# Kcnn4 – Intermediate conductance calcium-activated potassium channel protein 4 in Mus musculus

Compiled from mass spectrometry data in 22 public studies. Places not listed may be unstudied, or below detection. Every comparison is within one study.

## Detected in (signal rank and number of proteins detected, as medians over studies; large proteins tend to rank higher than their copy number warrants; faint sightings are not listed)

• small intestine: #1500 of 6900 (1 study)
• naive CD4+ T cells: #2300 of 4500 (1 study)
• NIH-3T3 cells: #2900 of 6800 (1 study)
• submandibular gland: #2300 of 3900 (1 study)
• bone marrow-derived macrophages: #3400 of 7000 (2 studies, 2400 to 4500)
• mast cells: #3700 of 6600 (1 study)
• E0771 cells: #4100 of 6000 (1 study)
• IMG microglial cells: #4900 of 7800 (2 studies)
• CD8+ T cells: #4800 of 7100 (3 studies, 4700 to 4900)
• spinal cord macrophages: #5700 of 8400 (1 study)

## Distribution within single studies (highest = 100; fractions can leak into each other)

• fractions of 4T1 cells: blebbisomes 100, small extracellular vesicles 74, motile vesicles 57, 2800 g pellet 32, down to large extracellular vesicles 28

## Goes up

• anti-IgM (40 h) vs naive, in B cells purified from lymph nodes of adult C57BL/6 mice: quantified only in IgM (n=3)
• methyl beta-cyclodextrin (24 h) vs vehicle, in membrane fraction of bone marrow cells from INR leukemic mice cultured ex vivo: 1.7× (n=3)
• Compound 27 Elovl1 inhibitor (7 days) vs vehicle, in membrane fraction of bone marrow cells from INR leukemic mice co-cultured with bone marrow endothelial cells: 1.8× (n=3)
• CD3/CD28 activation for 24 h vs non-stimulated, empty vector, in primary CD4+ T cells from mice transduced with an empty vector: 1.9× (n=4)
• CD3/CD28 activation for 48 h vs non-stimulated, empty vector, in primary CD4+ T cells from mice transduced with an empty vector: 1.9× (n=4)
• CD3/CD28 stimulation for 48 h vs not stimulated, Foxk1 knockout, in CD8+ T cells from wild-type mice: 2.2× (n=4)
• Elp3 knockout vs control, both with 50 nM rapamycin, in mouse EPP2 pancreatic cancer cells with doxycycline-induced Cas9: 2.1× (n=5)

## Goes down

• wild-type C. rodentium-attached cells (6 dpi) vs uninfected, in EpCAM+ colonic epithelial cells sorted from distal colon of C57BL/6 mice: 1.4× (n=3)
• C. rodentium-attached vs non-attached cells, wild-type infection at 6 dpi, in EpCAM+ colonic epithelial cells sorted from distal colon of C57BL/6 mice: 2.8× (n=3)
• C. rodentium-attached vs non-attached cells, CRM12 infection at 6 dpi, in EpCAM+ colonic epithelial cells sorted from distal colon of C57BL/6 mice: 1.6× (n=3)
• 4 weeks vs 1 week of age, in spleen of C57BL/6J mice: 1.6× (n=10)
• 8 weeks vs 4 weeks of age, in spleen of C57BL/6J mice: 1.9× (n=10)